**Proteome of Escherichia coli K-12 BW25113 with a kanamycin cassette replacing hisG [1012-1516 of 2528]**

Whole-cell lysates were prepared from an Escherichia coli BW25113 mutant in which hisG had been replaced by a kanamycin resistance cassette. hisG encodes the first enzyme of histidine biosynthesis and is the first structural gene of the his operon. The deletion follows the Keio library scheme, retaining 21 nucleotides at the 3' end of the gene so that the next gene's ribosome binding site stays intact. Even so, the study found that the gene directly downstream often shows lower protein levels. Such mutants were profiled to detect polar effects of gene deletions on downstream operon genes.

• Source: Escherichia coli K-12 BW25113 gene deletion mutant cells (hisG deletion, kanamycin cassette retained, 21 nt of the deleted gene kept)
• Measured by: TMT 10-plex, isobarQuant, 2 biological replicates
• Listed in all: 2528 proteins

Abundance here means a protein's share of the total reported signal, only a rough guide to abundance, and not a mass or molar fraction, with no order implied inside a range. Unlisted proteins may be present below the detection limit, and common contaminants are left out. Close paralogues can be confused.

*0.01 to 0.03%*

| symbol | accession |
| --- | --- |
| ade | P31441 |
| agaR | P0ACK2 |
| allR | P0ACN4 |
| alr | P0A6B4 |
| alsB | P39265 |
| amiA | P36548 |
| amiB | P26365 |
| ampC | P00811 |
| ampD | P13016 |
| ampH | P0AD70 |
| anmK | P77570 |
| argE | P23908 |
| argP | P0A8S1 |
| aroA | P0A6D3 |
| aroB | P07639 |
| aroE | P15770 |
| aroF | P00888 |
| artJ | P30860 |
| astC | P77581 |
| atpB | P0AB98 |
| atpC | P0A6E6 |
| baeR | P69228 |
| bfr | P0ABD3 |
| bisC | P20099 |
| blc | P0A901 |
| btsR | P0AFT5 |
| btuE | P06610 |
| carA | P0A6F1 |
| cca | P06961 |
| ccp | P37197 |
| cdh | P06282 |
| clpP | P0A6G7 |
| clsA | P0A6H8 |
| cmoB | P76291 |
| cmoM | P36566 |
| cnu | P64467 |
| coaD | P0A6I6 |
| cobB | P75960 |
| codA | P25524 |
| corA | P0ABI4 |
| corC | P0AE78 |
| cpdA | P0AEW4 |
| csdA | Q46925 |
| cspA | P0A9X9 |
| cspB | P36995 |
| cspG | P0A978 |
| csrA | P69913 |
| cutC | P67826 |
| cyaA | P00936 |
| cyaY | P27838 |
| cydB | P0ABK2 |
| cydC | P23886 |
| cydD | P29018 |
| cysE | P0A9D4 |
| cysI | P17846 |
| cysJ | P38038 |
| cysP | P16700 |
| cytR | P0ACN7 |
| dacB | P24228 |
| dapF | P0A6K1 |
| dauA | P0AFR2 |
| dcm | P0AED9 |
| dctA | P0A830 |
| dcuA | P0ABN5 |
| dcyD | P76316 |
| dedD | P09549 |
| degS | P0AEE3 |
| deoR | P0ACK5 |
| dgcQ | P76330 |
| dinJ | Q47150 |
| djlA | P31680 |
| dkgB | P30863 |
| dmsB | P18776 |
| dnaC | P0AEF0 |
| dnaQ | P03007 |
| ebgR | P06846 |
| elaB | P0AEH5 |
| entF | P11454 |
| envC | P37690 |
| epmA | P0A8N7 |
| erpA | P0ACC3 |
| eutB | P0AEJ6 |
| eutC | P19636 |
| exbD | P0ABV2 |
| fabY | P0ADQ2 |
| fadB | P21177 |
| fadD | P69451 |
| fadE | Q47146 |
| fadI | P76503 |
| fadJ | P77399 |
| fadR | P0A8V6 |
| fdhD | P32177 |
| fdhF | P07658 |
| fdx | P0A9R4 |
| fecB | P15028 |
| fecE | P15031 |
| fepA | P05825 |
| fhuC | P07821 |
| fimC | P31697 |
| fkpB | P0AEM0 |
| flgE | P75937 |
| fliC | P04949 |
| fliL | P0ABX8 |
| fliM | P06974 |
| flu | P39180 |
| folA | P0ABQ4 |
| folP | P0AC13 |
| fpr | P28861 |
| fre | P0AEN1 |
| frmR | P0AAP3 |
| ftnB | P0A9A2 |
| ftsE | P0A9R7 |
| ftsP | P26648 |
| ftsQ | P06136 |
| ftsX | P0AC30 |
| fucO | P0A9S1 |
| fucR | P0ACK8 |
| gabT | P22256 |
| galP | P0AEP1 |
| galR | P03024 |
| garK | P23524 |
| garL | P23522 |
| gcvA | P0A9F6 |
| gcvH | P0A6T9 |
| ghrA | P75913 |
| ghrB | P37666 |
| glcG | P0AEQ1 |
| glnE | P30870 |
| glnG | P0AFB8 |
| gloC | P75849 |
| glpR | P0ACL0 |
| glsA2 | P0A6W0 |
| gltD | P09832 |
| gltL | P0AAG3 |
| gmhB | P63228 |
| gmk | P60546 |
| gnsA | P0AC92 |
| gntR | P0ACP5 |
| gppA | P25552 |
| gpt | P0A9M5 |
| gsiB | P75797 |
| gstA | P0A9D2 |
| gstB | P0ACA7 |
| gutQ | P17115 |
| hchA | P31658 |
| hda | P69931 |
| hdeB | P0AET2 |
| helD | P15038 |
| hemA | P0A6X1 |
| hemC | P06983 |
| hemF | P36553 |
| hemG | P0ACB4 |
| hflD | P25746 |
| hinT | P0ACE7 |
| hisC | P06986 |
| hisD | P06988 |
| hrpB | P37024 |
| hslJ | P52644 |
| hslV | P0A7B8 |
| htpX | P23894 |
| hybA | P0AAJ8 |
| hybO | P69741 |
| hypB | P0AAN3 |
| hypE | P24193 |
| ibpB | P0C058 |
| idnO | P0A9P9 |
| ilvA | P04968 |
| ilvN | P0ADF8 |
| infA | P69222 |
| insH1 | P0CE49 |
| intF | P71298 |
| iscR | P0AGK8 |
| ispB | P0AD57 |
| ispU | P60472 |
| kbp | P0ADE6 |
| kdsC | P0ABZ4 |
| kdsD | P45395 |
| kgtP | P0AEX3 |
| lapB | P0AB58 |
| lasT | P37005 |
| leuA | P09151 |
| lnt | P23930 |
| loiP | P25894 |
| lolC | P0ADC3 |
| lpoB | P0AB38 |
| lptC | P0ADV9 |
| lpxB | P10441 |
| lpxC | P0A725 |
| lpxL | P0ACV0 |
| macA | P75830 |
| mak | P23917 |
| mdtA | P76397 |
| menD | P17109 |
| menE | P37353 |
| menF | P38051 |
| metC | P06721 |
| metE | P25665 |
| metN | P30750 |
| mgsA | P0A731 |
| miaA | P16384 |
| minC | P18196 |
| mipA | P0A908 |
| mlaA | P76506 |
| mlaD | P64604 |
| mngR | P13669 |
| mnmC | P77182 |
| mnmE | P25522 |
| mntR | P0A9F1 |
| moeA | P12281 |
| moeB | P12282 |
| mqo | P33940 |
| mrdA | P0AD65 |
| mscS | P0C0S1 |
| mug | P0A9H1 |
| mukE | P22524 |
| murF | P11880 |
| mutL | P23367 |
| nadR | P27278 |
| nagZ | P75949 |
| nanR | P0A8W0 |
| narK | P10903 |
| narX | P0AFA2 |
| nirD | P0A9I8 |
| nlpC | P23898 |
| nsrR | P0AF63 |
| nuoA | P0AFC3 |
| nupC | P0AFF2 |
| ompW | P0A915 |
| oppC | P0AFH6 |
| osmC | P0C0L2 |
| osmE | P0ADB1 |
| pabB | P05041 |
| patZ | P76594 |
| pbpG | P0AFI5 |
| pcm | P0A7A5 |
| pdhR | P0ACL9 |
| pdxJ | P0A794 |
| pdxK | P40191 |
| pgl | P52697 |
| plaP | P0AA47 |
| pldA | P0A921 |
| pncC | P0A6G3 |
| potB | P0AFK4 |
| ppiA | P0AFL3 |
| ppiC | P0A9L5 |
| pqiC | P0AB10 |
| prmA | P0A8T1 |
| proC | P0A9L8 |
| proP | P0C0L7 |
| proX | P0AFM2 |
| pspE | P23857 |
| psuG | P33025 |
| pth | P0A7D1 |
| ptsN | P69829 |
| purT | P33221 |
| pyrE | P0A7E3 |
| qmcA | P0AA53 |
| qorA | P28304 |
| queA | P0A7F9 |
| queC | P77756 |
| queD | P65870 |
| queE | P64554 |
| racR | P76062 |
| rapZ | P0A894 |
| rarA | P0AAZ4 |
| ravA | P31473 |
| rbn | P0A8V0 |
| rbsD | P04982 |
| rbsK | P0A9J6 |
| rcsC | P0DMC5 |
| rdsA | P37631 |
| recB | P08394 |
| recC | P07648 |
| recD | P04993 |
| recG | P24230 |
| recJ | P21893 |
| rfbC | P37745 |
| rffG | P27830 |
| rihC | P22564 |
| rlmA | P36999 |
| rlmF | P75782 |
| rlmM | P0ADR6 |
| rmuC | P0AG71 |
| rnd | P09155 |
| rnhB | P10442 |
| rnpA | P0A7Y8 |
| rnt | P30014 |
| rpmJ | P0A7Q6 |
| rpoE | P0AGB6 |
| rpoZ | P0A800 |
| rseB | P0AFX9 |
| rsfS | P0AAT6 |
| rsgA | P39286 |
| rsmD | P0ADX9 |
| rsmE | P0AGL7 |
| rsmF | P76273 |
| rsmG | P0A6U5 |
| rsmI | P67087 |
| rsmJ | P68567 |
| rsuA | P0AA43 |
| ruvA | P0A809 |
| ruvB | P0A812 |
| sad | P76149 |
| sapD | P0AAH4 |
| sbcB | P04995 |
| sbcC | P13458 |
| sdiA | P07026 |
| secF | P0AG93 |
| selU | P33667 |
| sfsA | P0A823 |
| slmA | P0C093 |
| slyA | P0A8W2 |
| smrB | P0A8B2 |
| solA | P40874 |
| speC | P21169 |
| srkA | P0C0K3 |
| srlA | P56579 |
| srlB | P05706 |
| srlR | P15082 |
| sufB | P77522 |
| sufC | P77499 |
| surE | P0A840 |
| tamA | P0ADE4 |
| tatB | P69425 |
| tatE | P0A843 |
| tcdA | Q46927 |
| tcyN | P37774 |
| tcyP | P77529 |
| tdcA | P0ACQ7 |
| tdcC | P0AAD8 |
| tdcD | P11868 |
| tdcF | P0AGL2 |
| tdcG | P42630 |
| tesA | P0ADA1 |
| thiL | P0AGG0 |
| tilS | P52097 |
| tonB | P02929 |
| trmL | P0AGJ7 |
| trpA | P0A877 |
| trpR | P0A881 |
| truC | P0AA41 |
| trxC | P0AGG4 |
| tsaB | P76256 |
| tsaC | P45748 |
| tsaD | P05852 |
| tsaE | P0AF67 |
| tyrA | P07023 |
| ubiB | P0A6A0 |
| ubiC | P26602 |
| ubiF | P75728 |
| ubiH | P25534 |
| ubiI | P25535 |
| ugpB | P0AG80 |
| ugpQ | P10908 |
| uidR | P0ACT6 |
| ulaD | P39304 |
| ulaR | P0A9W0 |
| ung | P12295 |
| usg | P08390 |
| uspG | P39177 |
| uxaA | P42604 |
| uxuR | P39161 |
| waaA | P0AC75 |
| waaC | P24173 |
| waaJ | P27129 |
| waaO | P27128 |
| waaP | P25741 |
| waaZ | P27241 |
| wbbL | P36667 |
| wecA | P0AC78 |
| wecF | P56258 |
| wecG | P27836 |
| wzzE | P0AG00 |
| xerC | P0A8P6 |
| yaaA | P0A8I3 |
| yaeQ | P0AA97 |
| yafC | P30864 |
| yafJ | Q47147 |
| yafK | P0AA99 |
| yagE | P75682 |
| yahJ | P77554 |
| yahK | P75691 |
| yaiI | P0A8D3 |
| yaiW | P77562 |
| yajD | P0AAQ2 |
| yajO | P77735 |
| ybaK | P0AAR3 |
| ybaL | P39830 |
| ybbO | P0AFP4 |
| ybcJ | P0AAS7 |
| ybdG | P0AAT4 |
| ybeD | P0A8J4 |
| ybfA | P0AAU2 |
| ybfE | P0AAU7 |
| ybfF | P75736 |
| ybgC | P0A8Z3 |
| ybhG | P75777 |
| ybhK | P75767 |
| ybiV | P75792 |
| ybjD | P75828 |
| ybjI | P75809 |
| ybjL | P60869 |
| ybjP | P75818 |
| ycaC | P21367 |
| ycaR | P0AAZ7 |
| yccU | P75874 |
| ycdY | P75915 |
| yceD | P0AB28 |
| yceH | P29217 |
| ycfH | P0AFQ7 |
| ycgL | P0AB43 |
| yciA | P0A8Z0 |
| yciH | P08245 |
| yciT | P76034 |
| ydcI | P77171 |
| ydcS | P76108 |
| ydhJ | P76185 |
| ydhR | P0ACX3 |
| ydhV | P76192 |
| ydjY | P76220 |
| yebF | P33219 |
| yecA | P0AD05 |
| yegD | P36928 |
| yehS | P33355 |
| yeiR | P33030 |
| yejM | P0AD27 |
| yfbR | P76491 |
| yfcE | P67095 |
| yfcH | P77775 |
| yfdI | P76507 |
| yfeY | P76537 |
| yffB | P24178 |
| yfiH | P33644 |
| ygaM | P0ADQ7 |
| ygeR | Q46798 |
| yggL | P38521 |
| yggN | P0ADS9 |
| yghU | Q46845 |
| ygiB | P0ADT2 |
| ygiM | P0ADT8 |
| ygiQ | Q46861 |
| ygiS | Q46863 |
| ygiW | P0ADU5 |
| yhaJ | P67660 |
| yhbS | P63417 |
| yhbW | P0ADV5 |
| yheO | P64624 |
| yhfA | P0ADX1 |
| yhfZ | P45552 |
| yhhW | P46852 |
| yiaD | P37665 |
| yibQ | P37691 |
| yicH | P31433 |
| yidE | P60872 |
| yigA | P23305 |
| yigL | P27848 |
| yihM | P32134 |
| yihX | P0A8Y3 |
| yjaG | P32680 |
| yjbJ | P68206 |
| yjdC | P0ACU7 |
| yjgR | P39342 |
| yjjU | P39407 |
| yjjX | P39411 |
| ynbE | P64448 |
| ynfE | P77374 |
| ynfF | P77783 |
| yoaB | P0AEB7 |
| ypdB | P0AE39 |
| ypfJ | P64429 |
| yqeF | Q46939 |
| yqfB | P67603 |
| yqgE | P0A8W5 |
| yqjH | Q46871 |
| yrdA | P0A9W9 |
| yrfF | P45800 |
| yrfG | P64636 |
| zapE | P64612 |
| zur | P0AC51 |

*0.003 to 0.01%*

| symbol | protein id |
| --- | --- |
| bcsE | P37657 |
| dsbE | P0AA86 |
| dut | P06968 |
| entE | P10378 |
| fliF | P25798 |
| ggaR | P0ACM5 |
| iclR | P16528 |
| metJ | P0A8U6 |
| murI | P22634 |
| mutM | P05523 |
| nudK | P37128 |
| otsA | P31677 |
| pncA | P21369 |
| ratB | P52119 |
| rlmE | P0C0R7 |
| selO | P77649 |
| sra | P68191 |
| tatD | P27859 |
| thrP | P27837 |
| tnaB | P23173 |
| treA | P13482 |
| ybjS | P75821 |
| ycjX | P76046 |
| ydcF | P34209 |
| ydfZ | P64463 |
| yecM | P52007 |